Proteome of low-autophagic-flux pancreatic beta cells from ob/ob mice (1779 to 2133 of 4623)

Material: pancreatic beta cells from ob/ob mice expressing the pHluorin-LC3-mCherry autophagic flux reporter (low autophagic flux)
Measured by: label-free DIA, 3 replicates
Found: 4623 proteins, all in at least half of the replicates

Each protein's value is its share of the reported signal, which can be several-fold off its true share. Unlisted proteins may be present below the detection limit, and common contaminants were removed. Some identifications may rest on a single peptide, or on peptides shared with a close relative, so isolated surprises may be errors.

1779. Capn1 Calpain-1 catalytic subunit [O35350]: 63 ppm
1780. Acaa1a 3-ketoacyl-CoA thiolase A, peroxisomal [Q921H8]: 63 ppm
1781. SNRPGP15/SNRPG Putative small nuclear ribonucleoprotein G-like protein 15 [A8MWD9]: 63 ppm
1782. Cops6 COP9 signalosome complex subunit 6 [O88545]: 63 ppm
1783. Ptpn9 Tyrosine-protein phosphatase non-receptor type 9 [O35239]: 63 ppm
1784. Stim1 Stromal interaction molecule 1 [P70302]: 63 ppm
1785. Pdlim5 PDZ and LIM domain protein 5 [Q8CI51]: 63 ppm
1786. SF3A2 Splicing factor 3A subunit 2 [Q15428]: 63 ppm
1787. ACTG2/ACTC1 Actin, gamma-enteric smooth muscle [P63267]: 63 ppm
1788. Nt5c2 Cytosolic purine 5'-nucleotidase [Q3V1L4]: 63 ppm
1789. Mycbp c-Myc-binding protein [Q9EQS3]: 63 ppm
1790. Mrpl1 Large ribosomal subunit protein uL1m [Q99N96]: 63 ppm
1791. Ascc2 Activating signal cointegrator 1 complex subunit 2 [Q91WR3]: 63 ppm
1792. NAPG Gamma-soluble NSF attachment protein [Q99747]: 63 ppm
1793. STX6 Syntaxin-6 [O43752]: 63 ppm
1794. Pacsin2 Protein kinase C and casein kinase substrate in neurons protein 2 [Q9WVE8]: 63 ppm
1795. Dhx29 ATP-dependent RNA helicase DHX29 [Q6PGC1]: 62 ppm
1796. Q91V76 Ester hydrolase C11orf54 homolog: 62 ppm
1797. Tom1l2 TOM1-like protein 2 [Q5SRX1]: 62 ppm
1798. Dennd11 DENN domain-containing protein 11 [Q3UHG7]: 62 ppm
1799. Rbm10 RNA-binding protein 10 [Q99KG3]: 62 ppm
1800. Vps33b Vacuolar protein sorting-associated protein 33B [P59016]: 62 ppm
1801. Zmpste24 CAAX prenyl protease 1 homolog [Q80W54]: 62 ppm
1802. Sae1 SUMO-activating enzyme subunit 1 [Q9R1T2]: 62 ppm
1803. L2hgdh L-2-hydroxyglutarate dehydrogenase, mitochondrial [Q91YP0]: 62 ppm
1804. Tbca Tubulin-specific chaperone A [P48428]: 62 ppm
1805. Rnmt mRNA cap guanine-N(7) methyltransferase [Q9D0L8]: 62 ppm
1806. Eif3j1/Eif3j2 Eukaryotic translation initiation factor 3 subunit J-A [Q3UGC7]: 62 ppm
1807. Myo1b Unconventional myosin-Ib [P46735]: 62 ppm
1808. CDK9 Cyclin-dependent kinase 9 [P50750]: 62 ppm
1809. Lancl1 Glutathione S-transferase LANCL1 [O89112]: 62 ppm
1810. RRAGA Ras-related GTP-binding protein A [Q7L523]: 62 ppm
1811. Ddx46 Probable ATP-dependent RNA helicase DDX46 [Q569Z5]: 62 ppm
1812. Gpc4 Glypican-4 [P51655]: 62 ppm
1813. Me1 NADP-dependent malic enzyme [P06801]: 61 ppm
1814. Ctps1 CTP synthase 1 [P70698]: 61 ppm
1815. Clptm1 Putative lipid scramblase CLPTM1 [Q8VBZ3]: 61 ppm
1816. Snx9 Sorting nexin-9 [Q91VH2]: 61 ppm
1817. Ankrd1 Ankyrin repeat domain-containing protein 1 [Q9CR42]: 61 ppm
1818. Golga3 Golgin subfamily A member 3 [P55937]: 61 ppm
1819. Fkbp9 Peptidyl-prolyl cis-trans isomerase FKBP9 [Q9Z247]: 61 ppm
1820. Ethe1 Persulfide dioxygenase ETHE1, mitochondrial [Q9DCM0]: 61 ppm
1821. Col12a1 Collagen alpha-1(XII) chain [Q60847]: 61 ppm
1822. Sft2d3 Vesicle transport protein SFT2C [Q9CSV6]: 61 ppm
1823. Cog6 Conserved oligomeric Golgi complex subunit 6 [Q8R3I3]: 61 ppm
1824. LSM12 Protein LSM12 [Q3MHD2]: 61 ppm
1825. Seh1l Nucleoporin SEH1 [Q8R2U0]: 61 ppm
1826. Dusp3 Dual specificity protein phosphatase 3 [Q9D7X3]: 61 ppm
1827. Metap2 Methionine aminopeptidase 2 [O08663]: 61 ppm
1828. Fbxo22 F-box only protein 22 [Q78JE5]: 60 ppm
1829. Pde3b cGMP-inhibited 3',5'-cyclic phosphodiesterase 3B [Q61409]: 60 ppm
1830. Cul2 Cullin-2 [Q9D4H8]: 60 ppm
1831. Wnk1 Serine/threonine-protein kinase WNK1 [P83741]: 60 ppm
1832. Ttn Titin [A2ASS6]: 60 ppm
1833. Sparc SPARC [P07214]: 60 ppm
1834. Emc1 ER membrane protein complex subunit 1 [Q8C7X2]: 60 ppm
1835. Ipo4 Importin-4 [Q8VI75]: 60 ppm
1836. Myh14 Myosin-14 [Q6URW6]: 60 ppm
1837. Abhd6 Monoacylglycerol lipase ABHD6 [Q8R2Y0]: 60 ppm
1838. Ugt1a6 UDP-glucuronosyltransferase 1A6 [Q64435]: 60 ppm
1839. Acad8 Isobutyryl-CoA dehydrogenase, mitochondrial [Q9D7B6]: 60 ppm
1840. Rpa1 Replication protein A 70 kDa DNA-binding subunit [Q8VEE4]: 60 ppm
1841. Ppie Peptidyl-prolyl cis-trans isomerase E [Q9QZH3]: 60 ppm
1842. Itgb1 Integrin beta-1 [P09055]: 60 ppm
1843. Lamtor1 Ragulator complex protein LAMTOR1 [Q9CQ22]: 59 ppm
1844. Atp6ap1 V-type proton ATPase subunit S1 [Q9R1Q9]: 59 ppm
1845. Naa15 N-alpha-acetyltransferase 15, NatA auxiliary subunit [Q80UM3]: 59 ppm
1846. Mtx1 Metaxin-1 [P47802]: 59 ppm
1847. Nup155 Nuclear pore complex protein Nup155 [Q99P88]: 59 ppm
1848. Crat Carnitine O-acetyltransferase [P47934]: 59 ppm
1849. Ociad1 OCIA domain-containing protein 1 [Q9CRD0]: 59 ppm
1850. PRAF2 PRA1 family protein 2 [O60831]: 59 ppm
1851. Mtch1 Mitochondrial carrier homolog 1 [Q791T5]: 59 ppm
1852. LAMTOR4 Ragulator complex protein LAMTOR4 [Q0VGL1]: 59 ppm
1853. Stx18 Syntaxin-18 [Q8VDS8]: 59 ppm
1854. Mta3 Metastasis-associated protein MTA3 [Q924K8]: 59 ppm
1855. Smarca4 SWI/SNF-related matrix-associated actin-dependent regulator of chromatin subfamily A member 4 [Q3TKT4]: 59 ppm
1856. Jagn1 Protein jagunal homolog 1 [Q5XKN4]: 59 ppm
1857. Pcbd2 Pterin-4-alpha-carbinolamine dehydratase 2 [Q9CZL5]: 58 ppm
1858. Mrpl12 Large ribosomal subunit protein bL12m [Q9DB15]: 58 ppm
1859. Eef1e1 Eukaryotic translation elongation factor 1 epsilon-1 [Q9D1M4]: 58 ppm
1860. Necap1 Adaptin ear-binding coat-associated protein 1 [Q9CR95]: 58 ppm
1861. Cox20 Cytochrome c oxidase assembly protein COX20, mitochondrial [Q9D7J4]: 58 ppm
1862. Fuom Fucose mutarotase [Q8R2K1]: 58 ppm
1863. Vps26b Vacuolar protein sorting-associated protein 26B [Q8C0E2]: 58 ppm
1864. Syt13 Synaptotagmin-13 [Q9EQT6]: 58 ppm
1865. MAP1LC3B2/MAP1LC3B Microtubule-associated protein 1 light chain 3 beta 2 [A6NCE7]: 58 ppm
1866. C1galt1c1 C1GALT1-specific chaperone 1 [Q9JMG2]: 58 ppm
1867. Stoml2 Stomatin-like protein 2, mitochondrial [Q99JB2]: 58 ppm
1868. Dnajb4 DnaJ homolog subfamily B member 4 [Q9D832]: 58 ppm
1869. CDK7 Cyclin-dependent kinase 7 [P50613]: 58 ppm
1870. Arhgef2 Rho guanine nucleotide exchange factor 2 [Q60875]: 58 ppm
1871. SMARCB1 SWI/SNF-related matrix-associated actin-dependent regulator of chromatin subfamily B member 1 [Q12824]: 58 ppm
1872. Cul4b/Cul4a Cullin-4B [A2A432]: 58 ppm
1873. Gatd1 Glutamine amidotransferase-like class 1 domain-containing protein 1 [Q8BFQ8]: 57 ppm
1874. Plec Plectin [Q9QXS1]: 57 ppm
1875. Extl2 Exostosin-like 2 [Q9ES89]: 57 ppm
1876. Prpsap2 Phosphoribosyl pyrophosphate synthase-associated protein 2 [Q8R574]: 57 ppm
1877. Cog2 Conserved oligomeric Golgi complex subunit 2 [Q921L5]: 57 ppm
1878. Gne Bifunctional UDP-N-acetylglucosamine 2-epimerase/N-acetylmannosamine kinase [Q91WG8]: 57 ppm
1879. Rcc2 Protein RCC2 [Q8BK67]: 57 ppm
1880. Amt Aminomethyltransferase, mitochondrial [Q8CFA2]: 57 ppm
1881. Lsm14b Protein LSM14 homolog B [Q8CGC4]: 57 ppm
1882. Gba1 Lysosomal acid glucosylceramidase [P17439]: 57 ppm
1883. Psme2 Proteasome activator complex subunit 2 [P97372]: 57 ppm
1884. Dnajc7 DnaJ homolog subfamily C member 7 [Q9QYI3]: 57 ppm
1885. Yif1b Protein YIF1B [Q9CX30]: 57 ppm
1886. Vim Vimentin [P20152]: 57 ppm
1887. Coro1b Coronin-1B [Q9WUM3]: 57 ppm
1888. Cnn3 Calponin-3 [Q9DAW9]: 57 ppm
1889. H1-1 Histone H1.1 [P43275]: 57 ppm
1890. TK2 Thymidine kinase 2, mitochondrial [O00142]: 57 ppm
1891. Cstf3 Cleavage stimulation factor subunit 3 [Q99LI7]: 57 ppm
1892. RBX1 E3 ubiquitin-protein ligase RBX1 [P62877]: 57 ppm
1893. Paics Bifunctional phosphoribosylaminoimidazole carboxylase/phosphoribosylaminoimidazole succinocarboxamide synthetase [Q9DCL9]: 57 ppm
1894. Tmc5 Transmembrane channel-like protein 5 [Q32NZ6]: 57 ppm
1895. Vps18 Vacuolar protein sorting-associated protein 18 homolog [Q8R307]: 57 ppm
1896. Gdap1l1 Ganglioside-induced differentiation-associated protein 1-like 1 [Q8VE33]: 56 ppm
1897. Vamp4 Vesicle-associated membrane protein 4 [O70480]: 56 ppm
1898. Nek7 Serine/threonine-protein kinase Nek7 [Q9ES74]: 56 ppm
1899. Top2b DNA topoisomerase 2-beta [Q64511]: 56 ppm
1900. Enpp2 Autotaxin [Q9R1E6]: 56 ppm
1901. Map2k2 Dual specificity mitogen-activated protein kinase kinase 2 [Q63932]: 56 ppm
1902. Twf1 Twinfilin-1 [Q91YR1]: 56 ppm
1903. Atxn10 Ataxin-10 [P28658]: 56 ppm
1904. Dop1a Protein DOP1A [Q8BL99]: 56 ppm
1905. Ap1s2 AP-1 complex subunit sigma-2 [Q9DB50]: 56 ppm
1906. Usp47 Ubiquitin carboxyl-terminal hydrolase 47 [Q8BY87]: 56 ppm
1907. Raver1 Ribonucleoprotein PTB-binding 1 [Q9CW46]: 56 ppm
1908. Dst Dystonin [Q91ZU6]: 56 ppm
1909. Cnot2 CCR4-NOT transcription complex subunit 2 [Q8C5L3]: 56 ppm
1910. Csnk2a2 Casein kinase II subunit alpha' [O54833]: 56 ppm
1911. Ube2o (E3-independent) E2 ubiquitin-conjugating enzyme UBE2O [Q6ZPJ3]: 56 ppm
1912. Chkb Choline/ethanolamine kinase [O55229]: 56 ppm
1913. Pde5a cGMP-specific 3',5'-cyclic phosphodiesterase [Q8CG03]: 56 ppm
1914. CBX1 Chromobox protein homolog 1 [P83916]: 55 ppm, detected in 2 of 3
1915. Bola1 BolA-like protein 1 [Q9D8S9]: 55 ppm
1916. Ktn1 Kinectin [Q61595]: 55 ppm
1917. Tsg101 Tumor susceptibility gene 101 protein [Q61187]: 55 ppm
1918. Pitpnb Phosphatidylinositol transfer protein beta isoform [P53811]: 55 ppm
1919. C1qbp Complement component 1 Q subcomponent-binding protein, mitochondrial [O35658]: 55 ppm
1920. Gprin1 G protein-regulated inducer of neurite outgrowth 1 [Q3UNH4]: 55 ppm
1921. Ier3ip1 Immediate early response 3-interacting protein 1 [Q9CR20]: 55 ppm
1922. Ssbp1 Single-stranded DNA-binding protein, mitochondrial [Q9CYR0]: 55 ppm
1923. Irgm1 Immunity-related GTPase family M protein 1 [Q60766]: 55 ppm
1924. Zbtb8os Protein archease [Q505B7]: 55 ppm
1925. Cherp Calcium homeostasis endoplasmic reticulum protein [Q8CGZ0]: 55 ppm
1926. Vamp8 Vesicle-associated membrane protein 8 [O70404]: 55 ppm
1927. Dync1i2 Cytoplasmic dynein 1 intermediate chain 2 [O88487]: 55 ppm
1928. Shc1 SHC-transforming protein 1 [P98083]: 55 ppm
1929. Son Protein SON [Q9QX47]: 55 ppm
1930. Xpo1 Exportin-1 [Q6P5F9]: 55 ppm
1931. RAP1A Ras-related protein Rap-1A [P62834]: 55 ppm
1932. Arhgef1 Rho guanine nucleotide exchange factor 1 [Q61210]: 55 ppm
1933. Eefsec Selenocysteine-specific elongation factor [Q9JHW4]: 55 ppm
1934. Akap13 A-kinase anchor protein 13 [E9Q394]: 55 ppm
1935. HS2ST1 Heparan sulfate 2-O-sulfotransferase 1 [Q7LGA3]: 55 ppm
1936. Gck Hexokinase-4 [P52792]: 55 ppm
1937. Ipo9 Importin-9 [Q91YE6]: 55 ppm
1938. Osbpl2 Oxysterol-binding protein-related protein 2 [Q8BX94]: 55 ppm
1939. Sv2a Synaptic vesicle glycoprotein 2A [Q9JIS5]: 54 ppm
1940. Cnot7 CCR4-NOT transcription complex subunit 7 [Q60809]: 54 ppm
1941. Hint2 Adenosine 5'-monophosphoramidase HINT2 [Q9D0S9]: 54 ppm
1942. Lrpap1 Alpha-2-macroglobulin receptor-associated protein [P55302]: 54 ppm
1943. BRAF Serine/threonine-protein kinase B-raf [P15056]: 54 ppm
1944. Plpp5 Phospholipid phosphatase 5 [Q3UMZ3]: 54 ppm
1945. Trappc5 Trafficking protein particle complex subunit 5 [Q9CQA1]: 54 ppm
1946. Tfrc Transferrin receptor protein 1 [Q62351]: 54 ppm
1947. Phpt1 14 kDa phosphohistidine phosphatase [Q9DAK9]: 54 ppm
1948. Eif2ak2 Interferon-induced, double-stranded RNA-activated protein kinase [Q03963]: 54 ppm
1949. Rexo2 Oligoribonuclease, mitochondrial [Q9D8S4]: 54 ppm
1950. Baiap2l1 BAR/IMD domain-containing adapter protein 2-like 1 [Q9DBJ3]: 54 ppm
1951. YTHDF3 YTH domain-containing family protein 3 [Q7Z739]: 54 ppm
1952. Pigs GPI-anchor transamidase component PIGS [Q6PD26]: 54 ppm
1953. Itfg1 T-cell immunomodulatory protein [Q99KW9]: 54 ppm
1954. Pnpt1 Polyribonucleotide nucleotidyltransferase 1, mitochondrial [Q8K1R3]: 54 ppm
1955. Aqr RNA helicase aquarius [Q8CFQ3]: 54 ppm
1956. GLYR1 Cytokine-like nuclear factor N-PAC [Q49A26]: 54 ppm
1957. Cfl2 Cofilin-2 [P45591]: 54 ppm
1958. Fis1 Mitochondrial fission 1 protein [Q9CQ92]: 54 ppm
1959. Crocc Rootletin [Q8CJ40]: 54 ppm
1960. FNTB Protein farnesyltransferase subunit beta [P49356]: 54 ppm
1961. Nqo2 Ribosyldihydronicotinamide dehydrogenase [quinone] [Q9JI75]: 54 ppm
1962. Sgsm3 Small G protein signaling modulator 3 [Q8VCZ6]: 53 ppm
1963. Stat1 Signal transducer and activator of transcription 1 [P42225]: 53 ppm
1964. Cog8 Conserved oligomeric Golgi complex subunit 8 [Q9JJA2]: 53 ppm
1965. Ppig Peptidyl-prolyl cis-trans isomerase G [A2AR02]: 53 ppm
1966. Anp32e Acidic leucine-rich nuclear phosphoprotein 32 family member E [P97822]: 53 ppm
1967. Smchd1 Structural maintenance of chromosomes flexible hinge domain-containing protein 1 [Q6P5D8]: 53 ppm
1968. Zc3hav1 Zinc finger CCCH-type antiviral protein 1 [Q3UPF5]: 53 ppm
1969. Ggcx Vitamin K-dependent gamma-carboxylase [Q9QYC7]: 53 ppm
1970. Pcyt1a Choline-phosphate cytidylyltransferase A [P49586]: 53 ppm
1971. TRAPPC3 Trafficking protein particle complex subunit 3 [O43617]: 53 ppm
1972. Kgd4 Alpha-ketoglutarate dehydrogenase component 4 [Q9CQX8]: 53 ppm
1973. Faf1 FAS-associated factor 1 [P54731]: 52 ppm
1974. Gdpgp1 GDP-D-glucose phosphorylase 1 [Q3TLS3]: 52 ppm
1975. Papola Poly(A) polymerase alpha [Q61183]: 52 ppm
1976. Srsf6 Serine/arginine-rich splicing factor 6 [Q3TWW8]: 52 ppm
1977. Lactb2 Endoribonuclease LACTB2 [Q99KR3]: 52 ppm
1978. Grk3 G protein-coupled receptor kinase 3 [Q3UYH7]: 52 ppm
1979. SF3B4 Splicing factor 3B subunit 4 [Q15427]: 52 ppm
1980. Golph3l Golgi phosphoprotein 3-like [Q8R088]: 52 ppm
1981. Gca Grancalcin [Q8VC88]: 52 ppm
1982. Atad3a ATPase family AAA domain-containing protein 3A [Q925I1]: 52 ppm
1983. TMEM258 Dolichyl-diphosphooligosaccharide--protein glycosyltransferase subunit TMEM258 [P61165]: 52 ppm
1984. Pdxp Chronophin [P60487]: 52 ppm
1985. Arhgef16 Rho guanine nucleotide exchange factor 16 [Q3U5C8]: 52 ppm
1986. Kif1b Kinesin-like protein KIF1B [Q60575]: 52 ppm
1987. Glrx5 Glutaredoxin-related protein 5, mitochondrial [Q80Y14]: 52 ppm
1988. Cyfip2 Cytoplasmic FMR1-interacting protein 2 [Q5SQX6]: 52 ppm
1989. Galk2 N-acetylgalactosamine kinase [Q68FH4]: 52 ppm
1990. Coa6 Cytochrome c oxidase assembly factor 6 homolog [Q8BGD8]: 52 ppm
1991. Klc4 Kinesin light chain 4 [Q9DBS5]: 52 ppm
1992. Wdr77 Methylosome protein WDR77 [Q99J09]: 52 ppm
1993. Exoc7 Exocyst complex component 7 [O35250]: 52 ppm
1994. CAMK2D Calcium/calmodulin-dependent protein kinase type II subunit delta [Q13557]: 52 ppm
1995. Grpel1 GrpE protein homolog 1, mitochondrial [Q99LP6]: 52 ppm
1996. Plbd2 Putative phospholipase B-like 2 [Q3TCN2]: 52 ppm
1997. Snrpa U1 small nuclear ribonucleoprotein A [Q62189]: 52 ppm
1998. Hax1 HCLS1-associated protein X-1 [O35387]: 52 ppm
1999. Nae1 NEDD8-activating enzyme E1 regulatory subunit [Q8VBW6]: 52 ppm
2000. Arfgap1 ADP-ribosylation factor GTPase-activating protein 1 [Q9EPJ9]: 52 ppm
2001. Pih1d1 PIH1 domain-containing protein 1 [Q9CQJ2]: 51 ppm
2002. Lman2l VIP36-like protein [P59481]: 51 ppm
2003. Syn1 Synapsin-1 [O88935]: 51 ppm
2004. Glb1l2 Beta-galactosidase-1-like protein 2 [Q3UPY5]: 51 ppm
2005. Ocrl Inositol polyphosphate 5-phosphatase OCRL [Q6NVF0]: 51 ppm
2006. Prom1 Prominin-1 [O54990]: 51 ppm
2007. Eno2 Gamma-enolase [P17183]: 51 ppm
2008. Top1 DNA topoisomerase 1 [Q04750]: 51 ppm
2009. Dnajc6 Auxilin [Q80TZ3]: 51 ppm
2010. Enoph1 Enolase-phosphatase E1 [Q8BGB7]: 51 ppm
2011. Brox BRO1 domain-containing protein BROX [Q8K2Q7]: 51 ppm
2012. Tbc1d8b TBC1 domain family member 8B [A3KGB4]: 51 ppm
2013. Yme1l1 ATP-dependent zinc metalloprotease YME1L1 [O88967]: 51 ppm
2014. Cpn1 Carboxypeptidase N catalytic chain [Q9JJN5]: 51 ppm
2015. Septin9 Septin-9 [Q80UG5]: 51 ppm
2016. Selenok Selenoprotein K [Q9JLJ1]: 51 ppm
2017. Eml1 Echinoderm microtubule-associated protein-like 1 [Q05BC3]: 51 ppm
2018. Stk26 Serine/threonine-protein kinase 26 [Q99JT2]: 51 ppm
2019. RtcA RNA 3'-terminal phosphate cyclase [Q9D7H3]: 51 ppm
2020. A1cf/Rbm47 APOBEC1 complementation factor [Q5YD48]: 51 ppm
2021. Eif6 Eukaryotic translation initiation factor 6 [O55135]: 51 ppm
2022. Irgq Immunity-related GTPase family Q protein [Q8VIM9]: 51 ppm
2023. Sytl5 Synaptotagmin-like protein 5 [Q80T23]: 51 ppm
2024. Nfu1 NFU1 iron-sulfur cluster scaffold homolog, mitochondrial [Q9QZ23]: 51 ppm
2025. Slc39a8 Metal cation symporter ZIP8 [Q91W10]: 51 ppm
2026. Ppp2r2d Serine/threonine-protein phosphatase 2A 55 kDa regulatory subunit B delta isoform [Q925E7]: 51 ppm
2027. DNAJA2 DnaJ homolog subfamily A member 2 [O60884]: 50 ppm
2028. Dnm1l Dynamin-1-like protein [Q8K1M6]: 50 ppm
2029. Dmxl2 DmX-like protein 2 [Q8BPN8]: 50 ppm
2030. Kiaa0513 Uncharacterized protein KIAA0513 [Q8R0A7]: 50 ppm
2031. Gapvd1 GTPase-activating protein and VPS9 domain-containing protein 1 [Q6PAR5]: 50 ppm
2032. Hagh Hydroxyacylglutathione hydrolase, mitochondrial [Q99KB8]: 50 ppm
2033. Sirt5 NAD-dependent protein deacylase sirtuin-5, mitochondrial [Q8K2C6]: 50 ppm
2034. Nudc Nuclear migration protein nudC [O35685]: 50 ppm
2035. Ccs Copper chaperone for superoxide dismutase [Q9WU84]: 50 ppm
2036. PLS1 Plastin-1 [Q14651]: 50 ppm
2037. Agfg1 Arf-GAP domain and FG repeat-containing protein 1 [Q8K2K6]: 50 ppm
2038. Nsun2 RNA cytosine C(5)-methyltransferase NSUN2 [Q1HFZ0]: 50 ppm
2039. Polr2a DNA-directed RNA polymerase II subunit RPB1 [P08775]: 50 ppm
2040. Dnajc11 DnaJ homolog subfamily C member 11 [Q5U458]: 50 ppm
2041. Igf2r Cation-independent mannose-6-phosphate receptor [Q07113]: 50 ppm
2042. Tsnax Translin-associated protein X [Q9QZE7]: 50 ppm
2043. Pdcd10 Programmed cell death protein 10 [Q8VE70]: 50 ppm
2044. Atp8a1 Phospholipid-transporting ATPase IA [P70704]: 50 ppm
2045. Sh3kbp1 SH3 domain-containing kinase-binding protein 1 [Q8R550]: 50 ppm
2046. Gpd1l Glycerol-3-phosphate dehydrogenase 1-like protein [Q3ULJ0]: 50 ppm
2047. Lamb1 Laminin subunit beta-1 [P02469]: 50 ppm
2048. Trappc1 Trafficking protein particle complex subunit 1 [Q5NCF2]: 50 ppm
2049. Slc27a1 Long-chain fatty acid transport protein 1 [Q60714]: 50 ppm
2050. Sil1 Nucleotide exchange factor SIL1 [Q9EPK6]: 50 ppm
2051. Nme3 Nucleoside diphosphate kinase 3 [Q9WV85]: 50 ppm
2052. Folr1 Folate receptor alpha [P35846]: 50 ppm
2053. Yipf5 Protein YIPF5 [Q9EQQ2]: 50 ppm
2054. Dhodh Dihydroorotate dehydrogenase (quinone), mitochondrial [O35435]: 50 ppm
2055. Fcsk L-fucose kinase [Q7TMC8]: 50 ppm
2056. Washc2 WASH complex subunit 2 [Q6PGL7]: 50 ppm
2057. Ehd3 EH domain-containing protein 3 [Q9QXY6]: 50 ppm
2058. Rars2 Probable arginine--tRNA ligase, mitochondrial [Q3U186]: 50 ppm
2059. PSMD8 26S proteasome non-ATPase regulatory subunit 8 [P48556]: 49 ppm
2060. Igfbp3 Insulin-like growth factor-binding protein 3 [P47878]: 49 ppm
2061. Ptpn23 Tyrosine-protein phosphatase non-receptor type 23 [Q6PB44]: 49 ppm
2062. Gnl1 Guanine nucleotide-binding protein-like 1 [P36916]: 49 ppm
2063. Commd3 COMM domain-containing protein 3 [Q63829]: 49 ppm
2064. Cdc23 Cell division cycle protein 23 homolog [Q8BGZ4]: 49 ppm
2065. Scamp3 Secretory carrier-associated membrane protein 3 [O35609]: 49 ppm
2066. Abi1 Abl interactor 1 [Q8CBW3]: 49 ppm
2067. Slc35e1 Solute carrier family 35 member E1 [Q8CD26]: 49 ppm
2068. Appl1 DCC-interacting protein 13-alpha [Q8K3H0]: 49 ppm
2069. Zpr1 Zinc finger protein ZPR1 [Q62384]: 49 ppm
2070. Emc8 ER membrane protein complex subunit 8 [O70378]: 49 ppm
2071. Rgs7 Regulator of G-protein signaling 7 [O54829]: 49 ppm
2072. Hectd1 E3 ubiquitin-protein ligase HECTD1 [Q69ZR2]: 49 ppm
2073. Cttn Src substrate cortactin [Q60598]: 49 ppm
2074. Ctr9 RNA polymerase-associated protein CTR9 homolog [Q62018]: 49 ppm
2075. P33monox Putative monooxygenase p33MONOX [Q9DBN4]: 49 ppm
2076. Ufsp2 Ufm1-specific protease 2 [Q99K23]: 49 ppm
2077. SSR1 Translocon-associated protein subunit alpha [P43307]: 49 ppm
2078. Usp7 Ubiquitin carboxyl-terminal hydrolase 7 [Q6A4J8]: 49 ppm
2079. Srsf5 Serine/arginine-rich splicing factor 5 [O35326]: 49 ppm
2080. Cmtr1 Cap-specific mRNA (nucleoside-2'-O-)-methyltransferase 1 [Q9DBC3]: 49 ppm
2081. Atp9a/Atp9b Probable phospholipid-transporting ATPase IIA [O70228]: 48 ppm
2082. Dhx32 Putative pre-mRNA-splicing factor ATP-dependent RNA helicase DHX32 [Q8BZS9]: 48 ppm
2083. Pdk1 [Pyruvate dehydrogenase (acetyl-transferring)] kinase isozyme 1, mitochondrial [Q8BFP9]: 48 ppm
2084. Spryd7 SPRY domain-containing protein 7 [Q3TFQ1]: 48 ppm
2085. Thumpd1 THUMP domain-containing protein 1 [Q99J36]: 48 ppm
2086. Kdelr3 ER lumen protein-retaining receptor 3 [Q8R1L4]: 48 ppm
2087. Atg3 Ubiquitin-like-conjugating enzyme ATG3 [Q9CPX6]: 48 ppm
2088. Mgat1 Alpha-1,3-mannosyl-glycoprotein 2-beta-N-acetylglucosaminyltransferase [P27808]: 48 ppm
2089. Armc1 Armadillo repeat-containing protein 1 [Q9D7A8]: 48 ppm
2090. UCHL3 Ubiquitin carboxyl-terminal hydrolase isozyme L3 [P15374]: 48 ppm
2091. Mt-Cyb Cytochrome b [P00158]: 48 ppm
2092. Trnt1 CCA tRNA nucleotidyltransferase 1, mitochondrial [Q8K1J6]: 48 ppm
2093. Tjp1 Tight junction protein 1 [P39447]: 48 ppm
2094. Myo18a Unconventional myosin-XVIIIa [Q9JMH9]: 48 ppm
2095. Dguok Deoxyguanosine kinase, mitochondrial [Q9QX60]: 48 ppm
2096. Asns Asparagine synthetase [glutamine-hydrolyzing] [Q61024]: 48 ppm
2097. Vps53 Vacuolar protein sorting-associated protein 53 homolog [Q8CCB4]: 48 ppm
2098. Gspt1 Eukaryotic peptide chain release factor GTP-binding subunit ERF3A [Q8R050]: 48 ppm
2099. Col2a1 Collagen alpha-1(II) chain [P28481]: 48 ppm
2100. Dhx8/Dhx15 ATP-dependent RNA helicase DHX8 [A2A4P0]: 48 ppm
2101. BORCS5 BLOC-1-related complex subunit 5 [Q969J3]: 47 ppm
2102. Diablo Diablo IAP-binding mitochondrial protein [Q9JIQ3]: 47 ppm
2103. H2AX/H2AC21/H2AC1 Histone H2AX [P16104]: 47 ppm
2104. Ugp2 UTP--glucose-1-phosphate uridylyltransferase [Q91ZJ5]: 47 ppm
2105. Prune2 Protein prune homolog 2 [Q52KR3]: 47 ppm
2106. Flna Filamin-A [Q8BTM8]: 47 ppm
2107. Mlycd Malonyl-CoA decarboxylase, mitochondrial [Q99J39]: 47 ppm
2108. PRPF38B Pre-mRNA-splicing factor 38B [Q5VTL8]: 47 ppm
2109. Znfx1 NFX1-type zinc finger-containing protein 1 [Q8R151]: 47 ppm
2110. Fam114a2 Protein FAM114A2 [Q8VE88]: 47 ppm
2111. Lrrfip2 Leucine-rich repeat flightless-interacting protein 2 [Q91WK0]: 47 ppm
2112. Pdyn Proenkephalin-B [O35417]: 47 ppm
2113. Vps52 Vacuolar protein sorting-associated protein 52 homolog [Q8C754]: 47 ppm
2114. Hbs1l HBS1-like protein [Q69ZS7]: 47 ppm
2115. Samhd1 Deoxynucleoside triphosphate triphosphohydrolase SAMHD1 [Q60710]: 47 ppm
2116. Mboat2 Membrane-bound glycerophospholipid O-acyltransferase 2 [Q8R3I2]: 47 ppm
2117. Cyp20a1 Cytochrome P450 20A1 [Q8BKE6]: 47 ppm
2118. Man1b1 Endoplasmic reticulum mannosyl-oligosaccharide 1,2-alpha-mannosidase [A2AJ15]: 47 ppm
2119. Lamtor3 Ragulator complex protein LAMTOR3 [O88653]: 47 ppm
2120. Nelfcd Negative elongation factor D [Q922L6]: 47 ppm
2121. Kif13a Kinesin-like protein KIF13A [Q9EQW7]: 47 ppm
2122. Lpcat4 Lysophospholipid acyltransferase LPCAT4 [Q6NVG1]: 47 ppm
2123. Smarce1 SWI/SNF-related matrix-associated actin-dependent regulator of chromatin subfamily E member 1 [O54941]: 47 ppm
2124. Prnp Major prion protein [P04925]: 47 ppm
2125. Dhcr7 7-dehydrocholesterol reductase [O88455]: 47 ppm
2126. Tbcc Tubulin-specific chaperone C [Q8VCN9]: 46 ppm
2127. Tmem30a Cell cycle control protein 50A [Q8VEK0]: 46 ppm
2128. Bckdhb 2-oxoisovalerate dehydrogenase subunit beta, mitochondrial [Q6P3A8]: 46 ppm
2129. Cluh Clustered mitochondria protein homolog [Q5SW19]: 46 ppm
2130. BCAS2 Pre-mRNA-splicing factor SPF27 [O75934]: 46 ppm
2131. Ppm1g Protein phosphatase 1G [Q61074]: 46 ppm
2132. Pklr Pyruvate kinase PKLR [P53657]: 46 ppm
2133. Actr10 Actin-related protein 10 [Q9QZB7]: 46 ppm